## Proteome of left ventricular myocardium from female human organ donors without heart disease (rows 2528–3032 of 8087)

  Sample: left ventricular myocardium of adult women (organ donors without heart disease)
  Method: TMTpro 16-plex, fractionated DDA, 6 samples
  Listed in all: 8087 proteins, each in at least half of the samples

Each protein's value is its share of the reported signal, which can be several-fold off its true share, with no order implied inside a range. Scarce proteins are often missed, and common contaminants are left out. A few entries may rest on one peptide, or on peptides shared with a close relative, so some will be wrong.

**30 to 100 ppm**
symbol,accession,protein_name
ABCC9,O60706,ATP-binding cassette sub-family C member 9
ABHD14B,Q96IU4,Putative protein-lysine deacylase ABHD14B
ABHD2,P08910,Monoacylglycerol lipase ABHD2
ABI1,Q8IZP0,Abl interactor 1
ABRAXAS2,Q15018,BRISC complex subunit Abraxas 2
ACAP2,Q15057,"Arf-GAP with coiled-coil, ANK repeat and PH domain-containing protein 2"
ACP2,P11117,Lysosomal acid phosphatase
ACYP1,P07311,Acylphosphatase-1
ADAL,ADAL,
ADAM9,Q13443,Disintegrin and metalloproteinase domain-containing protein 9
ADI1,Q9BV57,Acireductone dioxygenase
ADIRF,Q15847,Adipogenesis regulatory factor
AEBP1,Q8IUX7,Adipocyte enhancer-binding protein 1
AIDA,Q96BJ3,"Axin interactor, dorsalization-associated protein"
AKAP6,Q13023,A-kinase anchor protein 6
ALCAM,Q13740,CD166 antigen
ALDH16A1,Q8IZ83,Aldehyde dehydrogenase family 16 member A1
ALDH1A2,O94788,Retinal dehydrogenase 2
ALKBH7,Q9BT30,"Alpha-ketoglutarate-dependent dioxygenase alkB homolog 7, mitochondrial"
ANKS1A,Q92625,Ankyrin repeat and SAM domain-containing protein 1A
AP1M1,Q9BXS5,AP-1 complex subunit mu-1
APIP,Q96GX9,Methylthioribulose-1-phosphate dehydratase
APLP2,Q06481,Amyloid beta precursor like protein 2
APOC2,P02655,Apolipoprotein C-II
ARFGAP3,Q9NP61,ADP-ribosylation factor GTPase-activating protein 3
ARGLU1,Q9NWB6,Arginine and glutamate-rich protein 1
ARHGAP31,Q2M1Z3,Rho GTPase-activating protein 31
ARHGEF17,Q96PE2,Rho guanine nucleotide exchange factor 17
ARHGEF2,Q92974,Rho guanine nucleotide exchange factor 2
ARID1A,O14497,AT-rich interactive domain-containing protein 1A
ARIH2,O95376,E3 ubiquitin-protein ligase ARIH2
ARL2,P36404,ADP-ribosylation factor-like protein 2
ARL8A,Q96BM9,ADP-ribosylation factor-like protein 8A
ARL8B,Q9NVJ2,ADP-ribosylation factor-like protein 8B
ARPP19,P56211,cAMP-regulated phosphoprotein 19
ART3,Q13508,Ecto-ADP-ribosyltransferase 3
ASL,P04424,Argininosuccinate lyase
ATG3,Q9NT62,Ubiquitin-like-conjugating enzyme ATG3
ATL2,Q8NHH9,Atlastin-2
ATP11A,P98196,Phospholipid-transporting ATPase IH
ATP6V0A1,Q93050,V-type proton ATPase 116 kDa subunit a 1
ATP6V1D,Q9Y5K8,V-type proton ATPase subunit D
ATP6V1G1,O75348,V-type proton ATPase subunit G 1
ATPAF2,Q8N5M1,ATP synthase mitochondrial F1 complex assembly factor 2
B2M,P61769,Beta-2-microglobulin
BABAM2,Q9NXR7,BRISC and BRCA1-A complex member 2
BASP1,P80723,Brain acid soluble protein 1
BIN1,O00499,Myc box-dependent-interacting protein 1
BIRC6,Q9NR09,Dual E2 ubiquitin-conjugating enzyme/E3 ubiquitin-protein ligase BIRC6
BNIP1,Q12981,Vesicle transport protein SEC20
BNIP2,Q12982,BCL2/adenovirus E1B 19 kDa protein-interacting protein 2
BOLA2,Q9H3K6,BolA-like protein 2
BOLA3,Q53S33,BolA-like protein 3
BPGM,P07738,Bisphosphoglycerate mutase
BRK1,Q8WUW1,Protein BRICK1
C11orf68,Q9H3H3,UPF0696 protein C11orf68
C18orf32,Q8TCD1,UPF0729 protein C18orf32
CACNA1C,Q13936,Voltage-dependent L-type calcium channel subunit alpha-1C
CALCOCO2,Q13137,Calcium-binding and coiled-coil domain-containing protein 2
CAPG,P40121,Macrophage-capping protein
CARHSP1,Q9Y2V2,Calcium-regulated heat-stable protein 1
CARM1,Q86X55,Histone-arginine methyltransferase CARM1
CAV2,P51636,Caveolin-2
CCAR1,Q8IX12,Cell division cycle and apoptosis regulator protein 1
CCDC124,Q96CT7,Coiled-coil domain-containing protein 124
CCDC43,Q96MW1,Coiled-coil domain-containing protein 43
CCDC91,Q7Z6B0,Coiled-coil domain-containing protein 91
CD34,P28906,Hematopoietic progenitor cell antigen CD34
CD5L,O43866,CD5 antigen-like
CD81,P60033,CD81 antigen
CD99,P14209,CD99 antigen
CDC37L1,Q7L3B6,Hsp90 co-chaperone Cdc37-like 1
CDC42BPA,Q5VT25,Serine/threonine-protein kinase MRCK alpha
CDK4,P11802,Cyclin-dependent kinase 4
CHD4,Q14839,Chromodomain-helicase-DNA-binding protein 4
CHKB,Q9Y259,Choline/ethanolamine kinase
CHMP1A,Q9HD42,Charged multivesicular body protein 1a
CHMP4A,Q9BY43,Charged multivesicular body protein 4a
CHMP6,Q96FZ7,Charged multivesicular body protein 6
CHMP7,Q8WUX9,Charged multivesicular body protein 7
CIAO3,Q9H6Q4,Cytosolic iron-sulfur assembly component 3
CIRBP,Q14011,Cold-inducible RNA-binding protein
CLCN7,P51798,H(+)/Cl(-) exchange transporter 7
CLEC14A,Q86T13,C-type lectin domain family 14 member A
CLEC3B,P05452,Tetranectin
CLPP,Q16740,"ATP-dependent Clp protease proteolytic subunit, mitochondrial"
CLPTM1,O96005,Putative lipid scramblase CLPTM1
CNN2,Q99439,Calponin-2
COA1,Q9GZY4,Cytochrome c oxidase assembly factor 1 homolog
COA5,Q86WW8,Cytochrome c oxidase assembly factor 5
COBLL1,Q53SF7,Cordon-bleu protein-like 1
COG5,Q9UP83,Conserved oligomeric Golgi complex subunit 5
COL4A1,P02462,Collagen alpha-1(IV) chain
COL4A2,P08572,Collagen alpha-2(IV) chain
COLGALT1,Q8NBJ5,Procollagen galactosyltransferase 1
COMMD2,Q86X83,COMM domain-containing protein 2
COMMD3,Q9UBI1,COMM domain-containing protein 3
COMMD5,Q9GZQ3,COMM domain-containing protein 5
COMMD8,Q9NX08,COMM domain-containing protein 8
COPE,O14579,Coatomer subunit epsilon
COPG2,Q9UBF2,Coatomer subunit gamma-2
COPS6,Q7L5N1,COP9 signalosome complex subunit 6
COX20,Q5RI15,"Cytochrome c oxidase assembly protein COX20, mitochondrial"
COX6A1,P12074,"Cytochrome c oxidase subunit 6A1, mitochondrial"
COX7A2,P14406,"Cytochrome c oxidase subunit 7A2, mitochondrial"
CPSF7,Q8N684,Cleavage and polyadenylation specificity factor subunit 7
CRP,P02741,C-reactive protein
CSDC2,Q9Y534,Cold shock domain-containing protein C2
CSK,P41240,Tyrosine-protein kinase CSK
CSNK1A1,P48729,Casein kinase I isoform alpha
CSNK2A2,P19784,Casein kinase II subunit alpha'
CST3,P01034,Cystatin-C
CTPS1,P17812,CTP synthase 1
CXADR,P78310,Coxsackievirus and adenovirus receptor
CYB5B,O43169,Cytochrome b5 type B
CYFIP1,Q7L576,Cytoplasmic FMR1-interacting protein 1
CYGB,Q8WWM9,Cytoglobin
DAAM1,Q9Y4D1,Disheveled-associated activator of morphogenesis 1
DAB2,P98082,Disabled homolog 2
DCTN6,O00399,Dynactin subunit 6
DCUN1D5,Q9BTE7,DCN1-like protein 5
DENND4C,Q5VZ89,DENN domain-containing protein 4C
DERA,Q9Y315,Deoxyribose-phosphate aldolase
DHCR7,Q9UBM7,7-dehydrocholesterol reductase
DHRS11,Q6UWP2,Dehydrogenase/reductase SDR family member 11
DHRS7C,A6NNS2,Dehydrogenase/reductase SDR family member 7C
DHX29,Q7Z478,ATP-dependent RNA helicase DHX29
DIP2B,Q9P265,Disco-interacting protein 2 homolog B
DIP2C,Q9Y2E4,Disco-interacting protein 2 homolog C
DIS3L2,Q8IYB7,DIS3-like exonuclease 2
DMPK,Q09013,Myotonin-protein kinase
DNAJB11,Q9UBS4,DnaJ homolog subfamily B member 11
DNAJB6,O75190,DnaJ homolog subfamily B member 6
DOCK1,Q14185,Dedicator of cytokinesis protein 1
DOCK7,Q96N67,Dedicator of cytokinesis protein 7
DPYD,Q12882,Dihydropyrimidine dehydrogenase [NADP(+)]
DRG1,Q9Y295,Developmentally-regulated GTP-binding protein 1
DTD1,Q8TEA8,D-aminoacyl-tRNA deacylase 1
DUSP23,Q9BVJ7,Dual specificity protein phosphatase 23
ECM1,Q16610,Extracellular matrix protein 1
EEF1E1,O43324,Eukaryotic translation elongation factor 1 epsilon-1
EIF2AK2,P19525,"Interferon-induced, double-stranded RNA-activated protein kinase"
EIF2B3,Q9NR50,Translation initiation factor eIF2B subunit gamma
EIF2B4,Q9UI10,Translation initiation factor eIF2B subunit delta
EIF3K,Q9UBQ5,Eukaryotic translation initiation factor 3 subunit K
ELMO1,Q92556,Engulfment and cell motility protein 1
ELP1,O95163,Elongator complex protein 1
EMC2,Q15006,ER membrane protein complex subunit 2
EMC7,Q9NPA0,Endoplasmic reticulum membrane protein complex subunit 7
EMC8,O43402,ER membrane protein complex subunit 8
EMILIN3,Q9NT22,EMILIN-3
ENDOD1,O94919,Endonuclease domain-containing 1 protein
EPN2,O95208,Epsin-2
EPS8,Q12929,Epidermal growth factor receptor kinase substrate 8
ERMP1,Q7Z2K6,Endoplasmic reticulum metallopeptidase 1
ERO1A,Q96HE7,ERO1-like protein alpha
EWSR1,Q01844,RNA-binding protein EWS
F11R,Q9Y624,Junctional adhesion molecule A
FAF2,Q96CS3,FAS-associated factor 2
FAHD2A,Q96GK7,"Oxaloacetate tautomerase FAHD2A, mitochondrial"
FAM98C,Q17RN3,Protein FAM98C
FASTKD2,Q9NYY8,"FAST kinase domain-containing protein 2, mitochondrial"
FASTKD5,Q7L8L6,"FAST kinase domain-containing protein 5, mitochondrial"
FBLIM1,Q8WUP2,Filamin-binding LIM protein 1
FGF12,P61328,Fibroblast growth factor 12
FHL3,Q13643,Four and a half LIM domains protein 3
FN3KRP,Q9HA64,Ketosamine-3-kinase
FSTL1,Q12841,Follistatin-related protein 1
FUS,P35637,RNA-binding protein FUS
GABARAP,O95166,Gamma-aminobutyric acid receptor-associated protein
GADD45GIP1,Q8TAE8,Large ribosomal subunit protein mL64
GATB,O75879,"Glutamyl-tRNA(Gln) amidotransferase subunit B, mitochondrial"
GFER,P55789,FAD-linked sulfhydryl oxidase ALR
GGH,Q92820,Gamma-glutamyl hydrolase
GIT1,Q9Y2X7,ARF GTPase-activating protein GIT1
GIT2,Q14161,ARF GTPase-activating protein GIT2
GLRX5,Q86SX6,"Glutaredoxin-related protein 5, mitochondrial"
GLTP,Q9NZD2,Glycolipid transfer protein
GLUD1,P00367,"Glutamate dehydrogenase 1, mitochondrial"
GM2A,P17900,Ganglioside GM2 activator
GMFB,P60983,Glia maturation factor beta
GMPPB,Q9Y5P6,Mannose-1-phosphate guanylyltransferase catalytic subunit beta
GMPR2,Q9P2T1,GMP reductase 2
GNA13,Q14344,Guanine nucleotide-binding protein subunit alpha-13
GNB1,P62873,Guanine nucleotide-binding protein G(I)/G(S)/G(T) subunit beta-1
GNG12,Q9UBI6,Guanine nucleotide-binding protein G(I)/G(S)/G(O) subunit gamma-12
GNG5,P63218,Guanine nucleotide-binding protein G(I)/G(S)/G(O) subunit gamma-5
GOLIM4,O00461,Golgi integral membrane protein 4
GOPC,Q9HD26,Golgi-associated PDZ and coiled-coil motif-containing protein
GRIPAP1,Q4V328,GRIP1-associated protein 1
GRN,P28799,Progranulin
GSK3B,P49841,Glycogen synthase kinase-3 beta
GSPT2,Q8IYD1,Eukaryotic peptide chain release factor GTP-binding subunit ERF3B
GSTZ1,O43708,Maleylacetoacetate isomerase
GTPBP1,O00178,GTP-binding protein 1
GUCY1A1,Q02108,Guanylate cyclase soluble subunit alpha-1
GUCY1B1,Q02153,Guanylate cyclase soluble subunit beta-1
GUK1,Q16774,Guanylate kinase
GUSB,P08236,Beta-glucuronidase
HDDC2,Q7Z4H3,5'-deoxynucleotidase HDDC2
HDGFL2,Q7Z4V5,Hepatoma-derived growth factor-related protein 2
HINT3,Q9NQE9,Adenosine 5'-monophosphoramidase HINT3
HLA-B,P01889,"HLA class I histocompatibility antigen, B alpha chain"
HLA-DRA,P01903,"HLA class II histocompatibility antigen, DR alpha chain"
HMBS,P08397,Porphobilinogen deaminase
HMGN1,P05114,Non-histone chromosomal protein HMG-14
HMGN4,O00479,High mobility group nucleosome-binding domain-containing protein 4
HNRNPA0,Q13151,Heterogeneous nuclear ribonucleoprotein A0
HNRNPA1,P09651,Heterogeneous nuclear ribonucleoprotein A1
HNRNPH2,P55795,Heterogeneous nuclear ribonucleoprotein H2
HNRNPLL,Q8WVV9,Heterogeneous nuclear ribonucleoprotein L-like
HOOK2,Q96ED9,Protein Hook homolog 2
HS1BP3,Q53T59,HCLS1-binding protein 3
HSPBP1,Q9NZL4,Hsp70-binding protein 1
ICA1,Q05084,Islet cell autoantigen 1
IFT27,Q9BW83,Intraflagellar transport protein 27 homolog
IGF2BP2,Q9Y6M1,Insulin-like growth factor 2 mRNA-binding protein 2
IGFBP2,P18065,Insulin-like growth factor-binding protein 2
IGHG3,P01860,Immunoglobulin heavy constant gamma 3
IGHV3-7,P01780,Immunoglobulin heavy variable 3-7
IGHV5-10-1,A0A0J9YXX1,Immunoglobulin heavy variable 5-10-1
INPP1,P49441,Inositol polyphosphate 1-phosphatase
ITGA9,Q13797,Integrin alpha-9
ITGB4,P16144,Integrin beta-4
ITPA,Q9BY32,Inosine triphosphate pyrophosphatase
ITPR1,Q14643,"Inositol 1,4,5-trisphosphate-gated calcium channel ITPR1"
JPT2,Q9H910,Jupiter microtubule associated homolog 2
KIDINS220,Q9ULH0,Kinase D-interacting substrate of 220 kDa
KLC4,Q9NSK0,Kinesin light chain 4
KLKB1,P03952,Plasma kallikrein
KPNA3,O00505,Importin subunit alpha-4
KYAT1,Q16773,Kynurenine--oxoglutarate transaminase 1
LAMTOR1,Q6IAA8,Ragulator complex protein LAMTOR1
LEMD2,Q8NC56,LEM domain-containing protein 2
LGALS8,O00214,Galectin-8
LIAS,O43766,"Lipoyl synthase, mitochondrial"
LIMD1,Q9UGP4,LIM domain-containing protein 1
LMAN2L,Q9H0V9,VIP36-like protein
LRRC57,Q8N9N7,Leucine-rich repeat-containing protein 57
LSM1,O15116,U6 snRNA-associated Sm-like protein LSm1
LSM14A,Q8ND56,Protein LSM14 homolog A
LSM2,Q9Y333,U6 snRNA-associated Sm-like protein LSm2
LUC7L2,Q9Y383,Putative RNA-binding protein Luc7-like 2
LUC7L3,O95232,Luc7-like protein 3
LUZP1,Q86V48,Leucine zipper protein 1
LYRM1,O43325,LYR motif-containing protein 1
LYVE1,Q9Y5Y7,Lymphatic vessel endothelial hyaluronic acid receptor 1
MAPK8IP3,Q9UPT6,C-Jun-amino-terminal kinase-interacting protein 3
MAPK9,P45984,Mitogen-activated protein kinase 9
MARS2,Q96GW9,"Methionine--tRNA ligase, mitochondrial"
MAST4,O15021,Microtubule-associated serine/threonine-protein kinase 4
MCTS1,Q9ULC4,Malignant T-cell-amplified sequence 1
MCU,Q8NE86,"Calcium uniporter protein, mitochondrial"
METTL26,Q96S19,Methyltransferase-like 26
METTL7A,METTL7A,
MIB2,Q96AX9,E3 ubiquitin-protein ligase MIB2
MICOS10,Q5TGZ0,MICOS complex subunit MIC10
MMAA,Q8IVH4,"Methylmalonic aciduria type A protein, mitochondrial"
MMRN2,Q9H8L6,Multimerin-2
MMS19,Q96T76,MMS19 nucleotide excision repair protein homolog
MOB2,Q70IA6,MOB kinase activator 2
MOCS1,Q9NZB8,Molybdenum cofactor biosynthesis protein 1
MOGS,Q13724,Mannosyl-oligosaccharide glucosidase
MPDZ,O75970,Multiple PDZ domain protein
MRE11,P49959,Double-strand break repair protein MRE11
MRI1,Q9BV20,Methylthioribose-1-phosphate isomerase
MRPL23,Q16540,Large ribosomal subunit protein uL23m
MRPL53,Q96EL3,Large ribosomal subunit protein mL53
MRPL55,Q7Z7F7,Large ribosomal subunit protein mL55
MRPS11,P82912,Small ribosomal subunit protein uS11m
MRPS14,O60783,Small ribosomal subunit protein uS14m
MRPS18A,Q9NVS2,Large ribosomal subunit protein mL66
MRPS21,P82921,Small ribosomal subunit protein bS21m
MTFP1,Q9UDX5,Mitochondrial fission process protein 1
MTHFD2L,Q9H903,"Bifunctional methylenetetrahydrofolate dehydrogenase/cyclohydrolase 2, mitochondrial"
MTHFR,P42898,Methylenetetrahydrofolate reductase (NADPH)
MTM1,Q13496,Myotubularin
MTMR6,Q9Y217,"Phosphatidylinositol-3,5-bisphosphate 3-phosphatase MTMR6"
MUL1,Q969V5,Mitochondrial ubiquitin ligase activator of NFKB 1
MYBBP1A,Q9BQG0,Myb-binding protein 1A
MYG1,Q9HB07,MYG1 exonuclease
MYL6B,P14649,Myosin light chain 6B
MYOC,Q99972,Myocilin
NAA10,P41227,N-alpha-acetyltransferase 10
NAA50,Q9GZZ1,N-alpha-acetyltransferase 50
NDRG3,Q9UGV2,Protein NDRG3
NDUFAF5,Q5TEU4,"Arginine-hydroxylase NDUFAF5, mitochondrial"
NMD3,Q96D46,60S ribosomal export protein NMD3
NNMT,P40261,Nicotinamide N-methyltransferase
NOP56,O00567,Nucleolar protein 56
NOS3,P29474,Nitric oxide synthase 3
NSDHL,Q15738,"Sterol-4-alpha-carboxylate 3-dehydrogenase, decarboxylating"
NT5C,Q8TCD5,"5'(3')-deoxyribonucleotidase, cytosolic type"
NT5C1A,Q9BXI3,Cytosolic 5'-nucleotidase 1A
NT5E,P21589,5'-nucleotidase
NUDCD3,Q8IVD9,NudC domain-containing protein 3
NUDT4,Q9NZJ9,Diphosphoinositol polyphosphate phosphohydrolase 2
NUP133,Q8WUM0,Nuclear pore complex protein Nup133
NUP153,P49790,Nuclear pore complex protein Nup153
NUP98,P52948,Nuclear pore complex protein Nup98-Nup96
OS9,Q13438,Protein OS-9
OTUD6B,Q8N6M0,Deubiquitinase OTUD6B
OTULIN,Q96BN8,Ubiquitin thioesterase otulin
PARL,Q9H300,"Presenilin-associated rhomboid-like protein, mitochondrial"
PCDH1,Q08174,Protocadherin-1
PDGFRB,P09619,Platelet-derived growth factor receptor beta
PDK4,Q16654,"[Pyruvate dehydrogenase (acetyl-transferring)] kinase isozyme 4, mitochondrial"
PDS5A,Q29RF7,Sister chromatid cohesion protein PDS5 homolog A
PHF5A,Q7RTV0,PHD finger-like domain-containing protein 5A
PHKG2,P15735,"Phosphorylase b kinase gamma catalytic chain, liver/testis isoform"
PHYKPL,Q8IUZ5,5-phosphohydroxy-L-lysine phospho-lyase
PICK1,Q9NRD5,PRKCA-binding protein
PIP4K2B,P78356,Phosphatidylinositol 5-phosphate 4-kinase type-2 beta
PIP4K2C,Q8TBX8,Phosphatidylinositol 5-phosphate 4-kinase type-2 gamma
PISD,Q9UG56,"Phosphatidylserine decarboxylase proenzyme, mitochondrial"
PITHD1,Q9GZP4,PITH domain-containing protein 1
PITPNB,P48739,Phosphatidylinositol transfer protein beta isoform
PKN2,Q16513,Serine/threonine-protein kinase N2
PLCB3,Q01970,"1-phosphatidylinositol 4,5-bisphosphate phosphodiesterase beta-3"
PLCD1,P51178,"1-phosphatidylinositol 4,5-bisphosphate phosphodiesterase delta-1"
PLCG1,P19174,"1-phosphatidylinositol 4,5-bisphosphate phosphodiesterase gamma-1"
PLEKHA6,Q9Y2H5,Pleckstrin homology domain-containing family A member 6
PMM2,O15305,Phosphomannomutase 2
PNN,Q9H307,Pinin
POFUT1,Q9H488,GDP-fucose protein O-fucosyltransferase 1
POGLUT3,Q7Z4H8,Protein O-glucosyltransferase 3
POTEKP,Q9BYX7,Putative beta-actin-like protein 3
PPCS,Q9HAB8,Phosphopantothenate--cysteine ligase
PPIE,Q9UNP9,Peptidyl-prolyl cis-trans isomerase E
PPIH,O43447,Peptidyl-prolyl cis-trans isomerase H
PPM1B,O75688,Protein phosphatase 1B
PPP1R21,Q6ZMI0,Protein phosphatase 1 regulatory subunit 21
PPP6R2,O75170,Serine/threonine-protein phosphatase 6 regulatory subunit 2
PREB,Q9HCU5,Guanine nucleotide-exchange factor SEC12
PRKAA1,Q13131,5'-AMP-activated protein kinase catalytic subunit alpha-1
PRKAG2,Q9UGJ0,5'-AMP-activated protein kinase subunit gamma-2
PRKCA,P17252,Protein kinase C alpha type
PRKCD,Q05655,Protein kinase C delta type
PRKN,O60260,E3 ubiquitin-protein ligase parkin
PRMT1,Q99873,Protein arginine N-methyltransferase 1
PRPSAP2,O60256,Phosphoribosyl pyrophosphate synthase-associated protein 2
PTGIS,Q16647,Prostacyclin synthase
PTPN12,Q05209,Tyrosine-protein phosphatase non-receptor type 12
PTPRC,P08575,Receptor-type tyrosine-protein phosphatase C
PTRHD1,Q6GMV3,Putative peptidyl-tRNA hydrolase PTRHD1
PYCR2,Q96C36,Pyrroline-5-carboxylate reductase 2
PYGL,P06737,"Glycogen phosphorylase, liver form"
PYROXD2,Q8N2H3,Pyridine nucleotide-disulfide oxidoreductase domain-containing protein 2
PYURF,Q96I23,"Protein preY, mitochondrial"
QKI,Q96PU8,KH domain-containing RNA-binding protein QKI
QPRT,Q15274,Nicotinate-nucleotide pyrophosphorylase [carboxylating]
QSOX1,O00391,Sulfhydryl oxidase 1
RAB5A,P20339,Ras-related protein Rab-5A
RAB6A,P20340,Ras-related protein Rab-6A
RAB9A,P51151,Ras-related protein Rab-9A
RAB9B,Q9NP90,Ras-related protein Rab-9B
RAP1A,P62834,Ras-related protein Rap-1A
RBBP7,Q16576,Histone-binding protein RBBP7
RBM25,P49756,RNA-binding protein 25
RBM3,P98179,RNA-binding protein 3
RBM8A,Q9Y5S9,RNA-binding protein 8A
RBP1,P09455,Retinol-binding protein 1
RBP4,P02753,Retinol-binding protein 4
RBP7,Q96R05,Retinoid-binding protein 7
REPS1,Q96D71,RalBP1-associated Eps domain-containing protein 1
RGL2,O15211,Ral guanine nucleotide dissociation stimulator-like 2
RHOA,P61586,Transforming protein RhoA
RHOG,P84095,Rho-related GTP-binding protein RhoG
RHOT2,Q8IXI1,Mitochondrial Rho GTPase 2
RICTOR,Q6R327,Rapamycin-insensitive companion of mTOR
RNF31,Q96EP0,E3 ubiquitin-protein ligase RNF31
ROMO1,P60602,Reactive oxygen species modulator 1
RPLP1,P05386,Large ribosomal subunit protein P1
RPRD1B,Q9NQG5,Regulation of nuclear pre-mRNA domain-containing protein 1B
RPS14,P62263,Small ribosomal subunit protein uS11
RPTOR,Q8N122,Regulatory-associated protein of mTOR
RRM2B,Q7LG56,Ribonucleoside-diphosphate reductase subunit M2 B
RTN2,O75298,Reticulon-2
RUSF1,Q96GQ5,RUS family member 1
S100A16,Q96FQ6,Protein S100-A16
SAA4,P35542,Serum amyloid A-4 protein
SAP18,O00422,Histone deacetylase complex subunit SAP18
SAR1B,Q9Y6B6,Small COPII coat GTPase SAR1B
SAT2,Q96F10,Thialysine N-epsilon-acetyltransferase
SCAMP1,O15126,Secretory carrier-associated membrane protein 1
SCN5A,Q14524,Sodium channel protein type 5 subunit alpha
SCRN3,Q0VDG4,Secernin-3
SDHAF2,Q9NX18,"Succinate dehydrogenase assembly factor 2, mitochondrial"
SEC24B,O95487,Protein transport protein Sec24B
SEC24D,O94855,Protein transport protein Sec24D
SEC62,Q99442,Translocation protein SEC62
SEL1L,Q9UBV2,Protein sel-1 homolog 1
SELENOF,O60613,Selenoprotein F
SEMA3C,Q99985,Semaphorin-3C
SEPTIN11,Q9NVA2,Septin-11
SEPTIN4,O43236,Septin-4
SEPTIN5,Q99719,Septin-5
SERPINA4,P29622,Kallistatin
SERPINE2,P07093,Glia-derived nexin
SESN1,Q9Y6P5,Sestrin-1
SETD3,Q86TU7,Actin-histidine N-methyltransferase
SETD7,Q8WTS6,Histone-lysine N-methyltransferase SETD7
SFXN4,Q6P4A7,Sideroflexin-4
SH3D19,Q5HYK7,SH3 domain-containing protein 19
SKIV2L,SKIV2L,
SLC39A14,Q15043,Metal cation symporter ZIP14
SLTM,Q9NWH9,SAFB-like transcription modulator
SMAD4,Q13485,Mothers against decapentaplegic homolog 4
SMAP,O00193,Small acidic protein
SMAP1,Q8IYB5,Stromal membrane-associated protein 1
SMARCA2,P51531,SWI/SNF-related matrix-associated actin-dependent regulator of chromatin subfamily A member 2
SMCHD1,A6NHR9,Structural maintenance of chromosomes flexible hinge domain-containing protein 1
SNAP23,O00161,Synaptosomal-associated protein 23
SNAP29,O95721,Synaptosomal-associated protein 29
SNF8,Q96H20,Vacuolar-sorting protein SNF8
SNRNP40,Q96DI7,U5 small nuclear ribonucleoprotein 40 kDa protein
SNRPF,P62306,Small nuclear ribonucleoprotein F
SP100,P23497,Nuclear autoantigen Sp-100
SPARC,P09486,SPARC
SPATA5,SPATA5,
SPRYD4,Q8WW59,SPRY domain-containing protein 4
SRM,P19623,Spermidine synthase
SRSF10,O75494,Serine/arginine-rich splicing factor 10
SRSF11,Q05519,Serine/arginine-rich splicing factor 11
SRSF4,Q08170,Serine/arginine-rich splicing factor 4
SSPN,Q14714,Sarcospan
SSR4,P51571,Translocon-associated protein subunit delta
STAB1,Q9NY15,Stabilin-1
STARD10,Q9Y365,START domain-containing protein 10
STARD7,Q9NQZ5,"StAR-related lipid transfer protein 7, mitochondrial"
STING1,Q86WV6,Stimulator of interferon genes protein
STK10,O94804,Serine/threonine-protein kinase 10
STK24,Q9Y6E0,Serine/threonine-protein kinase 24
STX18,Q9P2W9,Syntaxin-18
STX8,Q9UNK0,Syntaxin-8
SUPT6H,Q7KZ85,Transcription elongation factor SPT6
SURF4,O15260,Surfeit locus protein 4
SYPL1,Q16563,Synaptophysin-like protein 1
SZRD1,Q7Z422,SUZ RNA-binding domain-containing
TARS2,Q9BW92,"Threonine--tRNA ligase, mitochondrial"
TAX1BP1,Q86VP1,Tax1-binding protein 1
TAX1BP3,O14907,Tax1-binding protein 3
TBC1D13,Q9NVG8,TBC1 domain family member 13
TBC1D17,Q9HA65,TBC1 domain family member 17
TBCEL,Q5QJ74,Tubulin-specific chaperone cofactor E-like protein
TCERG1,O14776,Transcription elongation regulator 1
TGOLN2,O43493,Trans-Golgi network integral membrane protein 2
THEM6,Q8WUY1,Protein THEM6
THTPA,Q9BU02,Thiamine-triphosphatase
TIMM8B,Q9Y5J9,Mitochondrial import inner membrane translocase subunit Tim8 B
TINAGL1,Q9GZM7,Tubulointerstitial nephritis antigen-like
TM9SF2,Q99805,Transmembrane 9 superfamily member 2
TMED4,Q7Z7H5,Transmembrane emp24 domain-containing protein 4
TMEM177,Q53S58,Transmembrane protein 177
TMEM263,Q8WUH6,Transmembrane protein 263
TMOD3,Q9NYL9,Tropomodulin-3
TMX1,Q9H3N1,Thioredoxin-related transmembrane protein 1
TNS3,Q68CZ2,Tensin-3
TOR1AIP2,TOR1AIP2,
TP53I3,Q53FA7,Quinone oxidoreductase PIG3
TPCN1,Q9ULQ1,Two pore channel protein 1
TRA2B,P62995,Transformer-2 protein homolog beta
TRAK1,Q9UPV9,Trafficking kinesin-binding protein 1
TRAPPC3,O43617,Trafficking protein particle complex subunit 3
TRIP12,Q14669,E3 ubiquitin-protein ligase TRIP12
TRMT61B,Q9BVS5,"tRNA (adenine(58)-N(1))-methyltransferase, mitochondrial"
TRNT1,Q96Q11,"CCA tRNA nucleotidyltransferase 1, mitochondrial"
TSC2,P49815,Tuberin
TSNAX,Q99598,Translin-associated protein X
TSTD1,Q8NFU3,Thiosulfate:glutathione sulfurtransferase
TTC19,Q6DKK2,"Tetratricopeptide repeat protein 19, mitochondrial"
TTC7B,Q86TV6,Tetratricopeptide repeat protein 7B
TUBGCP2,Q9BSJ2,Gamma-tubulin complex component 2
UBE2F,Q969M7,NEDD8-conjugating enzyme UBE2F
UBE2G1,P62253,Ubiquitin-conjugating enzyme E2 G1
UBFD1,O14562,Ubiquitin domain-containing protein UBFD1
UBQLN1,Q9UMX0,Ubiquilin-1
UBR1,Q8IWV7,E3 ubiquitin-protein ligase UBR1
UBXN4,Q92575,UBX domain-containing protein 4
UNC45A,Q9H3U1,Protein unc-45 homolog A
UQCC3,Q6UW78,Ubiquinol-cytochrome-c reductase complex assembly factor 3
USE1,Q9NZ43,Vesicle transport protein USE1
USP8,P40818,Ubiquitin carboxyl-terminal hydrolase 8
VAC14,Q08AM6,Protein VAC14 homolog
VAT1L,Q9HCJ6,Synaptic vesicle membrane protein VAT-1 homolog-like
VPS13D,Q5THJ4,Intermembrane lipid transfer protein VPS13D
VPS18,Q9P253,Vacuolar protein sorting-associated protein 18 homolog
VPS33A,Q96AX1,Vacuolar protein sorting-associated protein 33A
VPS35L,Q7Z3J2,VPS35 endosomal protein-sorting factor-like
VPS41,P49754,Vacuolar protein sorting-associated protein 41 homolog
VPS50,Q96JG6,Syndetin
VPS51,Q9UID3,Vacuolar protein sorting-associated protein 51 homolog
VPS53,Q5VIR6,Vacuolar protein sorting-associated protein 53 homolog
VTA1,Q9NP79,Vacuolar protein sorting-associated protein VTA1 homolog
WARS2,Q9UGM6,"Tryptophan--tRNA ligase, mitochondrial"
WASF2,Q9Y6W5,Actin-binding protein WASF2
WNK2,Q9Y3S1,Serine/threonine-protein kinase WNK2
XRN2,Q9H0D6,5'-3' exoribonuclease 2
YAP1,P46937,Transcriptional coactivator YAP1
YBX1,P67809,Y-box-binding protein 1
YLPM1,P49750,YLP motif-containing protein 1
YME1L1,Q96TA2,ATP-dependent zinc metalloprotease YME1L1
ZC3HAV1,Q7Z2W4,Zinc finger CCCH-type antiviral protein 1
ZFR,Q96KR1,Zinc finger RNA-binding protein
ZFYVE16,Q7Z3T8,Zinc finger FYVE domain-containing protein 16